Title: IGF2R – Insulin like growth factor 2 receptor, Callithrix jacchus

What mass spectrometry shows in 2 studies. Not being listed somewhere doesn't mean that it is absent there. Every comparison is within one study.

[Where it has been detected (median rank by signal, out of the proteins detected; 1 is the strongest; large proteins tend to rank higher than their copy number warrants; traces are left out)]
• testicular peritubular cells [#380 of 2200 (1 study)]
• testis [#1300 of 2500 (1 study)]

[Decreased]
• bleomycin (25 µg/ml, 24 h, analysed after 10 days) vs DMSO vehicle, in immortalized marmoset testicular peritubular cells (iMKTPC) in culture: 1.6× (n=4)